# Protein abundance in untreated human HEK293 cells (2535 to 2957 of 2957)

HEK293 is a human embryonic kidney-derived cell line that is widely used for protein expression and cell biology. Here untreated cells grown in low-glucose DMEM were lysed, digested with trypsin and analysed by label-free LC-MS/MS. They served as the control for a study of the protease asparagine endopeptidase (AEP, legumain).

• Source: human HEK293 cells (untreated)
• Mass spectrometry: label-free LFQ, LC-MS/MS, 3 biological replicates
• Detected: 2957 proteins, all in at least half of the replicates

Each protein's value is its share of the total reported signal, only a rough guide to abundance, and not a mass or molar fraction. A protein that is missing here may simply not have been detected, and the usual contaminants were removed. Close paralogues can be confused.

gene_name	protein_id	protein	share (ppm)
SETD3	Q86TU7	Actin-histidine N-methyltransferase	45
EIF2B5	Q13144	Translation initiation factor eIF2B subunit epsilon	45
SMAD5/SMAD1	Q99717	Mothers against decapentaplegic homolog 5	45
AARSD1	Q9BTE6	Alanyl-tRNA editing protein Aarsd1	45
SNAP23	O00161	Synaptosomal-associated protein 23	45
STX7	O15400	Syntaxin-7	45
UTP20	O75691	Small subunit processome component 20 homolog	45
CHEK2	O96017	Serine/threonine-protein kinase Chk2	45
FAM114A2	Q9NRY5	Protein FAM114A2	45
HSD17B11	Q8NBQ5	Estradiol 17-beta-dehydrogenase 11	45
GNE	Q9Y223	Bifunctional UDP-N-acetylglucosamine 2-epimerase/N-acetylmannosamine kinase	45
PAPSS2	O95340	Bifunctional 3'-phosphoadenosine 5'-phosphosulfate synthase 2	45
SMN1	Q16637	Survival motor neuron protein	45
VPS53	Q5VIR6	Vacuolar protein sorting-associated protein 53 homolog	45
GSK3A	P49840	Glycogen synthase kinase-3 alpha	44
C11orf98	E9PRG8	Uncharacterized protein C11orf98	44
NAGK	Q9UJ70	N-acetyl-D-glucosamine kinase	44
SCAMP2	O15127	Secretory carrier-associated membrane protein 2	44
ARL6	Q9H0F7	ADP-ribosylation factor-like protein 6	44
MBD3	O95983	Methyl-CpG-binding domain protein 3	44
DHPS	P49366	Deoxyhypusine synthase	44
PTPRF	P10586	Receptor-type tyrosine-protein phosphatase F	44
RRP9	O43818	U3 small nucleolar RNA-interacting protein 2	44
DPH1	Q9BZG8	2-(3-amino-3-carboxypropyl)histidine synthase subunit 1	44
MRPS10	P82664	Small ribosomal subunit protein uS10m	44
EXOC7	Q9UPT5	Exocyst complex component 7	44
DHX8	Q14562	ATP-dependent RNA helicase DHX8	44
NUDT4B/NUDT4	A0A024RBG1	Diphosphoinositol polyphosphate phosphohydrolase NUDT4B	44
TIMMDC1	Q9NPL8	Complex I assembly factor TIMMDC1, mitochondrial	44
PPIL2	Q13356	RING-type E3 ubiquitin-protein ligase PPIL2	44
NELFCD	Q8IXH7	Negative elongation factor C/D	44
MORC3	Q14149	MORC family CW-type zinc finger protein 3	44
TRIP6	Q15654	Thyroid receptor-interacting protein 6	44
WAPL	Q7Z5K2	Wings apart-like protein homolog	44
NEMF	O60524	Ribosome quality control complex subunit NEMF	44
DLG1	Q12959	Disks large homolog 1	44
DPH2	Q9BQC3	2-(3-amino-3-carboxypropyl)histidine synthase subunit 2	44
ESYT2	A0FGR8	Extended synaptotagmin-2	43
POLR2G	P62487	DNA-directed RNA polymerase II subunit RPB7	43
RAB5B	P61020	Ras-related protein Rab-5B	43
TKFC	Q3LXA3	Triokinase/FMN cyclase	43
CPT1A	P50416	Carnitine O-palmitoyltransferase 1, liver isoform	43
MED17	Q9NVC6	Mediator of RNA polymerase II transcription subunit 17	43
EFL1	Q7Z2Z2	Elongation factor-like GTPase 1	43
MTMR1	Q13613	Phosphatidylinositol-3-phosphate phosphatase MTMR1	43
CNOT11	Q9UKZ1	CCR4-NOT transcription complex subunit 11	43
GNB1L	Q9BYB4	Guanine nucleotide-binding protein subunit beta-like protein 1	43
GOLT1B	Q9Y3E0	Vesicle transport protein GOT1B	43
COQ9	O75208	Ubiquinone biosynthesis protein COQ9, mitochondrial	43
WNK1	Q9H4A3	Serine/threonine-protein kinase WNK1	43
UBFD1	O14562	Ubiquitin domain-containing protein UBFD1	43
MED20	Q9H944	Mediator of RNA polymerase II transcription subunit 20	43
TRAPPC5	Q8IUR0	Trafficking protein particle complex subunit 5	43
IWS1	Q96ST2	Protein IWS1 homolog	43
RIOX2	Q8IUF8	Ribosomal oxygenase 2	43
KIF1A	Q12756	Kinesin-like protein KIF1A	43
MOCS2	O96007	Molybdopterin synthase catalytic subunit	43
ATP6V0D1	P61421	V-type proton ATPase subunit d 1	43
NHP2	Q9NX24	H/ACA ribonucleoprotein complex subunit 2	43
PPFIA1	Q13136	Liprin-alpha-1	43
EXOC1	Q9NV70	Exocyst complex component 1	43
COX6A1	P12074	Cytochrome c oxidase subunit 6A1, mitochondrial	43
POLR1B	Q9H9Y6	DNA-directed RNA polymerase I subunit RPA2	42
SELENOI	Q9C0D9	Ethanolaminephosphotransferase 1	42
MRPL14	Q6P1L8	Large ribosomal subunit protein uL14m	42
MAGED1	Q9Y5V3	Melanoma-associated antigen D1	42
IRF3	Q14653	Interferon regulatory factor 3	42
AAGAB	Q6PD74	Alpha- and gamma-adaptin-binding protein p34	42
TERF2	Q15554	Telomeric repeat-binding factor 2	42
MTRR	Q9UBK8	Methionine synthase reductase	42
RCL1	Q9Y2P8	RNA 3'-terminal phosphate cyclase-like protein	42
TMTC3	Q6ZXV5	Protein O-mannosyl-transferase TMTC3	42
ZNG1C/ZNG1A/ZNG1E/…	Q5JTY5	Zinc-regulated GTPase metalloprotein activator 1C	42
STAMBP	O95630	STAM-binding protein	42
KAT7	O95251	Histone acetyltransferase KAT7	42
MRPL48	Q96GC5	Large ribosomal subunit protein mL48	42
PTRHD1	Q6GMV3	Putative peptidyl-tRNA hydrolase PTRHD1	42
SCRN3	Q0VDG4	Secernin-3	42
COA3	Q9Y2R0	Cytochrome c oxidase assembly factor 3 homolog, mitochondrial	42
STRN3	Q13033	Striatin-3	42
DIDO1	Q9BTC0	Death-inducer obliterator 1	41
METTL1	Q9UBP6	tRNA (guanine-N(7)-)-methyltransferase	41
SNF8	Q96H20	Vacuolar-sorting protein SNF8	41
CNOT2	Q9NZN8	CCR4-NOT transcription complex subunit 2	41
GCA	P28676	Grancalcin	41
PSME3IP1	Q9GZU8	PSME3-interacting protein	41
NECAP1	Q8NC96	Adaptin ear-binding coat-associated protein 1	41
OSBPL8	Q9BZF1	Oxysterol-binding protein-related protein 8	41
GOLGA2	Q08379	Golgin subfamily A member 2	41
GNL3L	Q9NVN8	Guanine nucleotide-binding protein-like 3-like protein	41
ERLIN1	O75477	Erlin-1	41
EXOC6	Q8TAG9	Exocyst complex component 6	41
ORC4	O43929	Origin recognition complex subunit 4	41
GCC2	Q8IWJ2	GRIP and coiled-coil domain-containing protein 2	41
ZMYM4	Q5VZL5	Zinc finger MYM-type protein 4	41
UGP2	Q16851	UTP--glucose-1-phosphate uridylyltransferase	41
ACADVL	P49748	Very long-chain specific acyl-CoA dehydrogenase, mitochondrial	41
TMED4	Q7Z7H5	Transmembrane emp24 domain-containing protein 4	41
NAF1	Q96HR8	H/ACA ribonucleoprotein complex non-core subunit NAF1	41
ARHGEF2	Q92974	Rho guanine nucleotide exchange factor 2	41
CWC22	Q9HCG8	Pre-mRNA-splicing factor CWC22 homolog	41
GBE1	Q04446	1,4-alpha-glucan-branching enzyme	40
CCDC8	Q9H0W5	Coiled-coil domain-containing protein 8	40
BCKDHA	P12694	2-oxoisovalerate dehydrogenase subunit alpha, mitochondrial	40
ATP6V0A1	Q93050	V-type proton ATPase 116 kDa subunit a 1	40
CDK5RAP3	Q96JB5	CDK5 regulatory subunit-associated protein 3	40
ASPH	Q12797	Aspartyl/asparaginyl beta-hydroxylase	40
MRPL47	Q9HD33	Large ribosomal subunit protein uL29m	40
MRPS24	Q96EL2	Small ribosomal subunit protein uS3m	40
DUS3L	Q96G46	tRNA-dihydrouridine(47) synthase [NAD(P)(+)]-like	40
DNAJC10	Q8IXB1	DnaJ homolog subfamily C member 10	40
BAIAP2L1	Q9UHR4	BAR/IMD domain-containing adapter protein 2-like 1	40
GINS2	Q9Y248	DNA replication complex GINS protein PSF2	40
ORC6	Q9Y5N6	Origin recognition complex subunit 6	40
B3GAT3	O94766	Galactosylgalactosylxylosylprotein 3-beta-glucuronosyltransferase 3	40
FHOD1	Q9Y613	FH1/FH2 domain-containing protein 1	39
AMPD2	Q01433	AMP deaminase 2	39
AP3S1	Q92572	AP-3 complex subunit sigma-1	39
AHNAK	Q09666	Neuroblast differentiation-associated protein AHNAK	39
F8A1	P23610	40-kDa huntingtin-associated protein	39
RAB3D/RAB3A	O95716	Ras-related protein Rab-3D	39
ATG9A	Q7Z3C6	Autophagy-related protein 9A	39
CRTAP	O75718	Cartilage-associated protein	39
AGAP3	Q96P47	Arf-GAP with GTPase, ANK repeat and PH domain-containing protein 3	39
POLR3B	Q9NW08	DNA-directed RNA polymerase III subunit RPC2	39
HAGH	Q16775	Hydroxyacylglutathione hydrolase, mitochondrial	39
IAH1	Q2TAA2	Isoamyl acetate-hydrolyzing esterase 1 homolog	39
TRNT1	Q96Q11	CCA tRNA nucleotidyltransferase 1, mitochondrial	39
ANLN	Q9NQW6	Anillin	39
DLGAP5	Q15398	Disks large-associated protein 5	39
CRLF3	Q8IUI8	Cytokine receptor-like factor 3	39
WARS2	Q9UGM6	Tryptophan--tRNA ligase, mitochondrial	39
MLST8	Q9BVC4	Target of rapamycin complex subunit LST8	39
ELP3	Q9H9T3	Elongator complex protein 3	39
URB1	O60287	Nucleolar pre-ribosomal-associated protein 1	39
RAB9A	P51151	Ras-related protein Rab-9A	39
NHERF2	Q15599	Na(+)/H(+) exchange regulatory cofactor NHE-RF2	38
NTHL1	P78549	Endonuclease III-like protein 1	38
ACTR10	Q9NZ32	Actin-related protein 10	38
ANAPC5	Q9UJX4	Anaphase-promoting complex subunit 5	38
ZWILCH	Q9H900	Protein zwilch homolog	38
MCAT	Q8IVS2	Malonyl-CoA-acyl carrier protein transacylase, mitochondrial	38
RALGAPB	Q86X10	Ral GTPase-activating protein subunit beta	38
KIFC1	Q9BW19	Kinesin-like protein KIFC1	38
PARN	O95453	Poly(A)-specific ribonuclease PARN	38
PCID2	Q5JVF3	PCI domain-containing protein 2	38
TRUB1	Q8WWH5	Pseudouridylate synthase TRUB1	38
NUDCD2	Q8WVJ2	NudC domain-containing protein 2	38
MRPS26	Q9BYN8	Small ribosomal subunit protein mS26	38
NUDCD1	Q96RS6	NudC domain-containing protein 1	38
UNG	P13051	Uracil-DNA glycosylase	38
POLE	Q07864	DNA polymerase epsilon catalytic subunit A	38
MALSU1	Q96EH3	Mitochondrial assembly of ribosomal large subunit protein 1	37
DCUN1D1	Q96GG9	DCN1-like protein 1	37
NUBP1	P53384	Cytosolic Fe-S cluster assembly factor NUBP1	37
BRI3BP	Q8WY22	BRI3-binding protein	37
SYNJ2BP	P57105	Synaptojanin-2-binding protein	37
HEATR6	Q6AI08	HEAT repeat-containing protein 6	37
XRN1	Q8IZH2	5'-3' exoribonuclease 1	37
DOHH	Q9BU89	Deoxyhypusine hydroxylase	37
MAP2K7	O14733	Dual specificity mitogen-activated protein kinase kinase 7	37
PBRM1	Q86U86	Protein polybromo-1	37
NUB1	Q9Y5A7	NEDD8 ultimate buster 1	37
SMAP	O00193	Small acidic protein	37
FDXR	P22570	NADPH:adrenodoxin oxidoreductase, mitochondrial	37
HIP1	O00291	Huntingtin-interacting protein 1	37
SUN2	Q9UH99	SUN domain-containing protein 2	37
FTO	Q9C0B1	Alpha-ketoglutarate-dependent dioxygenase FTO	36
STXBP1	P61764	Syntaxin-binding protein 1	36
MBOAT7	Q96N66	Membrane-bound acylglycerophosphatidylinositol O-acyltransferase MBOAT7	36
RRAGD/RRAGC	Q9NQL2	Ras-related GTP-binding protein D	36
EIF4G3	O43432	Eukaryotic translation initiation factor 4 gamma 3	36
NSUN5	Q96P11	28S rRNA (cytosine-C(5))-methyltransferase	36
APOOL	Q6UXV4	MICOS complex subunit MIC27	36
DPP9	Q86TI2	Dipeptidyl peptidase 9	36
POGLUT3	Q7Z4H8	Protein O-glucosyltransferase 3	36
ZNF346	Q9UL40	Zinc finger protein 346	36
LSM14B	Q9BX40	Protein LSM14 homolog B	36
RWDD1	Q9H446	RWD domain-containing protein 1	36
MYO1B	O43795	Unconventional myosin-Ib	36
CAMK1	Q14012	Calcium/calmodulin-dependent protein kinase type 1	36
MMACHC	Q9Y4U1	Cyanocobalamin reductase / alkylcobalamin dealkylase	35
NAPG	Q99747	Gamma-soluble NSF attachment protein	35
PPP4R2	Q9NY27	Serine/threonine-protein phosphatase 4 regulatory subunit 2	35
GEMIN7	Q9H840	Gem-associated protein 7	35
MTOR	P42345	Serine/threonine-protein kinase mTOR	35
B4GAT1	O43505	Beta-1,4-glucuronyltransferase 1	35
NLE1	Q9NVX2	Notchless protein homolog 1	35
RINT1	Q6NUQ1	RAD50-interacting protein 1	35
ASF1A	Q9Y294	Histone chaperone ASF1A	35
CASP2	P42575	Caspase-2	35
PTK2	Q05397	Focal adhesion kinase 1	35
DPF2	Q92785	Zinc finger protein ubi-d4	35
TUBGCP4	Q9UGJ1	Gamma-tubulin complex component 4	35
SEC24B	O95487	Protein transport protein Sec24B	35
AATF	Q9NY61	Protein AATF	35
ACAA1	P09110	3-ketoacyl-CoA thiolase, peroxisomal	35
SESN2	P58004	Sestrin-2	35
ERCC1	P07992	DNA excision repair protein ERCC-1	35
RPS19BP1	Q86WX3	Active regulator of SIRT1	34
MINPP1	Q9UNW1	Multiple inositol polyphosphate phosphatase 1	34
UBR4	Q5T4S7	E3 ubiquitin-protein ligase UBR4	34
XAB2	Q9HCS7	Pre-mRNA-splicing factor SYF1	34
TCF25	Q9BQ70	Ribosome quality control complex subunit TCF25	34
TRAPPC4	Q9Y296	Trafficking protein particle complex subunit 4	34
VTI1B	Q9UEU0	Vesicle transport through interaction with t-SNAREs homolog 1B	34
RBM22	Q9NW64	Pre-mRNA-splicing factor RBM22	34
NUDT16L1	Q9BRJ7	Tudor-interacting repair regulator protein	34
DHX40	Q8IX18	Probable ATP-dependent RNA helicase DHX40	33
RPP25L	Q8N5L8	Ribonuclease P protein subunit p25-like protein	33
TIMM22	Q9Y584	Mitochondrial import inner membrane translocase subunit Tim22	33
LANCL2	Q9NS86	LanC-like protein 2	33
ZC3H4	Q9UPT8	Zinc finger CCCH domain-containing protein 4	33
NDC1	Q9BTX1	Nucleoporin NDC1	33
ASCC2	Q9H1I8	Activating signal cointegrator 1 complex subunit 2	33
TTI1	O43156	TELO2-interacting protein 1 homolog	33
NARS2	Q96I59	Asparaginyl-tRNA synthetase	33
RBM4B	Q9BQ04	RNA-binding protein 4B	33
NFU1	Q9UMS0	NFU1 iron-sulfur cluster scaffold homolog, mitochondrial	33
PSMG2	Q969U7	Proteasome assembly chaperone 2	33
GDAP1	Q8TB36	Ganglioside-induced differentiation-associated protein 1	33
SPTLC2	O15270	Serine palmitoyltransferase 2	32
MED27	Q6P2C8	Mediator of RNA polymerase II transcription subunit 27	32
RNMT	O43148	mRNA cap guanine-N(7) methyltransferase	32
NBN	O60934	Nibrin	32
PPIG	Q13427	Peptidyl-prolyl cis-trans isomerase G	32
TSEN34	Q9BSV6	tRNA-splicing endonuclease subunit Sen34	32
OIP5	O43482	Protein Mis18-beta	32
CHMP1A	Q9HD42	Charged multivesicular body protein 1a	32
TRMT61A	Q96FX7	tRNA (adenine(58)-N(1))-methyltransferase catalytic subunit TRMT61A	32
MRPL24	Q96A35	Large ribosomal subunit protein uL24m	32
DUSP11	O75319	RNA/RNP complex-1-interacting phosphatase	32
MTFP1	Q9UDX5	Mitochondrial fission process protein 1	32
PLCB3	Q01970	1-phosphatidylinositol 4,5-bisphosphate phosphodiesterase beta-3	32
COMMD8	Q9NX08	COMM domain-containing protein 8	32
NOP53	Q9NZM5	Ribosome biogenesis protein NOP53	32
WASHC5	Q12768	WASH complex subunit 5	32
EPS15	P42566	Epidermal growth factor receptor substrate 15	32
SAAL1	Q96ER3	Protein SAAL1	32
ATP6AP2	O75787	Renin receptor	31
UTP6	Q9NYH9	U3 small nucleolar RNA-associated protein 6 homolog	31
MON2	Q7Z3U7	Protein MON2 homolog	31
NCK1	P16333	SH2/SH3 adapter protein NCK1	31
MRPL17	Q9NRX2	Large ribosomal subunit protein bL17m	31
CGGBP1	Q9UFW8	CGG triplet repeat-binding protein 1	31
TBCC	Q15814	Tubulin-specific chaperone C	31
HDHD2	Q9H0R4	Haloacid dehalogenase-like hydrolase domain-containing protein 2	31
LIPA	P38571	Lysosomal acid lipase/cholesteryl ester hydrolase	31
FOCAD	Q5VW36	Focadhesin	31
TASOR	Q9UK61	Protein TASOR	31
VPS51	Q9UID3	Vacuolar protein sorting-associated protein 51 homolog	31
ATL3	Q6DD88	Atlastin-3	30
CEP43	O95684	Centrosomal protein 43	30
SUZ12	Q15022	Polycomb protein SUZ12	30
NUDT2	P50583	Bis(5'-nucleosyl)-tetraphosphatase [asymmetrical]	30
KLF16	Q9BXK1	Krueppel-like factor 16	30
PDE6D	O43924	Retinal rod rhodopsin-sensitive cGMP 3',5'-cyclic phosphodiesterase subunit delta	30
RABGGTA	Q92696	Geranylgeranyl transferase type-2 subunit alpha	30
FRG1	Q14331	Protein FRG1	30
ENPP1	P22413	Ectonucleotide pyrophosphatase/phosphodiesterase family member 1	30
CENPH	Q9H3R5	Centromere protein H	30
MSI1	O43347	RNA-binding protein Musashi homolog 1	30
DBT	P11182	Lipoamide acyltransferase component of branched-chain alpha-keto acid dehydrogenase complex, mitochondrial	30
LAMC1	P11047	Laminin subunit gamma-1	30
CCNB2	O95067	G2/mitotic-specific cyclin-B2	29
SNX17	Q15036	Sorting nexin-17	29
SNX27	Q96L92	Sorting nexin-27	29
IRGQ	Q8WZA9	Immunity-related GTPase family Q protein	29
NSUN4	Q96CB9	5-cytosine rRNA methyltransferase NSUN4	29
SMYD3	Q9H7B4	Histone-lysine N-methyltransferase SMYD3	29
PINX1	Q96BK5	PIN2/TERF1-interacting telomerase inhibitor 1	29
HAUS7	Q99871	HAUS augmin-like complex subunit 7	29
TBP/TBPL2	P20226	TATA-box-binding protein	29
SERPINB1/SERPINB8/SERPINB9/…	P30740	Leukocyte elastase inhibitor	29
WDFY1	Q8IWB7	WD repeat and FYVE domain-containing protein 1	29
WDR41	Q9HAD4	WD repeat-containing protein 41	29
OVCA2	Q8WZ82	Esterase OVCA2	29
CERT1	Q9Y5P4	Ceramide transfer protein	29
RBM19	Q9Y4C8	Probable RNA-binding protein 19	29
HEATR5B	Q9P2D3	HEAT repeat-containing protein 5B	28
VPS16	Q9H269	Vacuolar protein sorting-associated protein 16 homolog	28
GGPS1	O95749	Geranylgeranyl pyrophosphate synthase	28
MTMR6	Q9Y217	Phosphatidylinositol-3,5-bisphosphate 3-phosphatase MTMR6	28
XPO6	Q96QU8	Exportin-6	28
TBPL1	P62380	TATA box-binding protein-like 1	28
PIK3R4	Q99570	Phosphoinositide 3-kinase regulatory subunit 4	28
GCAT	O75600	2-amino-3-ketobutyrate coenzyme A ligase, mitochondrial	28
ODAD2	Q5T2S8	Outer dynein arm-docking complex subunit 2	28
MRPL58	Q14197	Large ribosomal subunit protein mL62	28
HOXD13	P35453	Homeobox protein Hox-D13	28
RYBP	Q8N488	RING1 and YY1-binding protein	27
LCLAT1	Q6UWP7	Lysocardiolipin acyltransferase 1	27
NKIRAS2	Q9NYR9	NF-kappa-B inhibitor-interacting Ras-like protein 2	27
KLC2	Q9H0B6	Kinesin light chain 2	27
CIZ1	Q9ULV3	Cip1-interacting zinc finger protein	27
SLC1A3	P43003	Excitatory amino acid transporter 1	27
WIZ	O95785	Protein Wiz	27
KNTC1	P50748	Kinetochore-associated protein 1	27
NR2F2/NR2F1	P24468	COUP transcription factor 2	27
CCNH	P51946	Cyclin-H	27
MT-ND4	P03905	NADH-ubiquinone oxidoreductase chain 4	27
SPOUT1	Q5T280	28S rRNA (uridine-N(3))-methyltransferase	27
QSOX2	Q6ZRP7	Sulfhydryl oxidase 2	27
ALG5	Q9Y673	Dolichyl-phosphate beta-glucosyltransferase	27
INCENP	Q9NQS7	Inner centromere protein	27
WASHC4	Q2M389	WASH complex subunit 4	26
SLC35A4	L0R6Q1	SLC35A4 upstream open reading frame protein	26
MRPL50	Q8N5N7	Large ribosomal subunit protein mL50	26
TUBGCP3	Q96CW5	Gamma-tubulin complex component 3	26
MRPL20	Q9BYC9	Large ribosomal subunit protein bL20m	26
SBNO1	A3KN83	Protein strawberry notch homolog 1	26
RDH13	Q8NBN7	Retinol dehydrogenase 13	26
ZNHIT2	Q9UHR6	Zinc finger HIT domain-containing protein 2	26
PDLIM7	Q9NR12	PDZ and LIM domain protein 7	26
CCDC25	Q86WR0	Coiled-coil domain-containing protein 25	26
CHAC2	Q8WUX2	Glutathione-specific gamma-glutamylcyclotransferase 2	26
NME4	O00746	Nucleoside diphosphate kinase, mitochondrial	26
CISD1	Q9NZ45	CDGSH iron-sulfur domain-containing protein 1	26
STIM1	Q13586	Stromal interaction molecule 1	26
VKORC1L1	Q8N0U8	Vitamin K epoxide reductase complex subunit 1-like protein 1	26
ZWINT	O95229	Outer kinetochore KNL1 complex subunit ZWINT	25
NAA40	Q86UY6	N-alpha-acetyltransferase 40	25
PIP4K2A/PIP4K2B	P48426	Phosphatidylinositol 5-phosphate 4-kinase type-2 alpha	25
MAP3K7	O43318	Mitogen-activated protein kinase kinase kinase 7	25
SCML2	Q9UQR0	Sex comb on midleg-like protein 2	25
NDUFS5	O43920	NADH dehydrogenase [ubiquinone] iron-sulfur protein 5	25
DUSP12	Q9UNI6	Dual specificity protein phosphatase 12	25
SEL1L	Q9UBV2	Protein sel-1 homolog 1	25
NT5C	Q8TCD5	5'(3')-deoxyribonucleotidase, cytosolic type	25
ERGIC2	Q96RQ1	Endoplasmic reticulum-Golgi intermediate compartment protein 2	25
NCAPH2	Q6IBW4	Condensin-2 complex subunit H2	25
RAB13	P51153	Ras-related protein Rab-13	25
MPP2	Q14168	MAGUK p55 subfamily member 2	25
HSDL1	Q3SXM5	Inactive hydroxysteroid dehydrogenase-like protein 1	25
ZCCHC8	Q6NZY4	Zinc finger CCHC domain-containing protein 8	24
NDUFB8	O95169	NADH dehydrogenase [ubiquinone] 1 beta subcomplex subunit 8, mitochondrial	24
ILVBL	A1L0T0	2-hydroxyacyl-CoA lyase 2	24
USP22	Q9UPT9	Ubiquitin carboxyl-terminal hydrolase 22	24
TARBP1	Q13395	tRNA (guanosine(18)-2'-O)-methyltransferase TARBP1	24
USP11	P51784	Ubiquitin carboxyl-terminal hydrolase 11	24
PAAF1	Q9BRP4	Proteasomal ATPase-associated factor 1	24
RBM34	P42696	RNA-binding protein 34	24
VIRMA	Q69YN4	Protein virilizer homolog	24
INTS13	Q9NVM9	Integrator complex subunit 13	24
DYNC2H1	Q8NCM8	Cytoplasmic dynein 2 heavy chain 1	24
RNF214	Q8ND24	RING finger protein 214	24
XPA	P23025	DNA repair protein complementing XP-A cells	24
NIF3L1	Q9GZT8	NIF3-like protein 1	24
HS2ST1	Q7LGA3	Heparan sulfate 2-O-sulfotransferase 1	24
GNA13	Q14344	Guanine nucleotide-binding protein subunit alpha-13	24
AHCTF1	Q8WYP5	Protein ELYS	24
MACROH2A1	O75367	Core histone macro-H2A.1	23
JMJD6	Q6NYC1	Bifunctional arginine demethylase and lysyl-hydroxylase JMJD6	23
UPF2	Q9HAU5	Regulator of nonsense transcripts 2	23
CBL	P22681	E3 ubiquitin-protein ligase CBL	23
PIGK	Q92643	GPI-anchor transamidase	23
TTC27	Q6P3X3	Tetratricopeptide repeat protein 27	23
MAPK8	P45983	Mitogen-activated protein kinase 8	23
ASH2L	Q9UBL3	Set1/Ash2 histone methyltransferase complex subunit ASH2	23
GLE1	Q53GS7	mRNA export factor GLE1	23
ABRAXAS2	Q15018	BRISC complex subunit Abraxas 2	23
TRAPPC11	Q7Z392	Trafficking protein particle complex subunit 11	22
COX11	Q9Y6N1	Cytochrome c oxidase assembly protein COX11, mitochondrial	22
TJP2	Q9UDY2	Tight junction protein 2	22
TRABD	Q9H4I3	TraB domain-containing protein	22
CNOT7	Q9UIV1	CCR4-NOT transcription complex subunit 7	22
WDR11	Q9BZH6	WD repeat-containing protein 11	22
ACSL1	P33121	Long-chain-fatty-acid--CoA ligase 1	21
USP47	Q96K76	Ubiquitin carboxyl-terminal hydrolase 47	21
DHRS4/DHRS4L1	Q9BTZ2	Dehydrogenase/reductase SDR family member 4	21
TTF2	Q9UNY4	Transcription termination factor 2	21
PSEN1	P49768	Presenilin-1	20
CCNC	P24863	Cyclin-C	20
RBMS1/RBMS3	P29558	RNA-binding motif, single-stranded-interacting protein 1	20
BICD2	Q8TD16	Protein bicaudal D homolog 2	20
SAMD4B	Q5PRF9	Protein Smaug homolog 2	20
RPAP1	Q9BWH6	RNA polymerase II-associated protein 1	20
PCYT2	Q99447	Ethanolamine-phosphate cytidylyltransferase	20
RNF5	Q99942	E3 ubiquitin-protein ligase RNF5	19
TDP2	O95551	Tyrosyl-DNA phosphodiesterase 2	19
CDC20	Q12834	Cell division cycle protein 20 homolog	19
KIF14	Q15058	Kinesin-like protein KIF14	19
ARHGEF1	Q92888	Rho guanine nucleotide exchange factor 1	19
SORT1	Q99523	Sortilin	19
PURB	Q96QR8	Transcriptional regulator protein Pur-beta	19
SETD1A	O15047	Histone-lysine N-methyltransferase SETD1A	19
EIPR1	Q53HC9	EARP and GARP complex-interacting protein 1	18
TPM1	P09493	Tropomyosin alpha-1 chain	18
STK10	O94804	Serine/threonine-protein kinase 10	18
SKP2	Q13309	S-phase kinase-associated protein 2	18
SCAF11	Q99590	Protein SCAF11	18
NABP2/NABP1	Q9BQ15	SOSS complex subunit B1	18
EDRF1	Q3B7T1	Erythroid differentiation-related factor 1	18
PTPMT1	Q8WUK0	Phosphatidylglycerophosphatase and protein-tyrosine phosphatase 1	18
NF1	P21359	Neurofibromin	18
NDUFAF7	Q7L592	Protein arginine methyltransferase NDUFAF7, mitochondrial	18
SGPL1	O95470	Sphingosine-1-phosphate lyase 1	17
C8orf82	Q6P1X6	UPF0598 protein C8orf82	17
NUCB2	P80303	Nucleobindin-2	17
ARAF	P10398	Serine/threonine-protein kinase A-Raf	17
CHM	P24386	Rab proteins geranylgeranyltransferase component A 1	17
SMC6	Q96SB8	Structural maintenance of chromosomes protein 6	17
ALKBH2	Q6NS38	DNA oxidative demethylase ALKBH2	16
PI4KA	P42356	Phosphatidylinositol 4-kinase alpha	16
HMGCL	P35914	Hydroxymethylglutaryl-CoA lyase, mitochondrial	15
DHTKD1	Q96HY7	2-oxoadipate dehydrogenase complex component E1	15
EARS2	Q5JPH6	Nondiscriminating glutamyl-tRNA synthetase EARS2, mitochondrial	15
HOXA5	P20719	Homeobox protein Hox-A5	15
TGOLN2	O43493	Trans-Golgi network integral membrane protein 2	15
TRMT11	Q7Z4G4	tRNA (guanine(10)-N(2))-methyltransferase TRMT11	15
CHEK1	O14757	Serine/threonine-protein kinase Chk1	15
TXNRD2	Q9NNW7	Thioredoxin reductase 2, mitochondrial	15
TMEM41A	Q96HV5	Transmembrane protein 41A	15
TIMM29	Q9BSF4	Mitochondrial import inner membrane translocase subunit Tim29	14
SH3GLB2	Q9NR46	Endophilin-B2	14
PON2	Q15165	Serum paraoxonase/arylesterase 2	14
TRRAP	Q9Y4A5	Transformation/transcription domain-associated protein	14
VWA8	A3KMH1	von Willebrand factor A domain-containing protein 8	13
DIP2B	Q9P265	Disco-interacting protein 2 homolog B	13
FUCA1	P04066	Tissue alpha-L-fucosidase	13
CORO1A	P31146	Coronin-1A	13
HS1BP3	Q53T59	HCLS1-binding protein 3	12
RELCH	Q9P260	RAB11-binding protein RELCH	12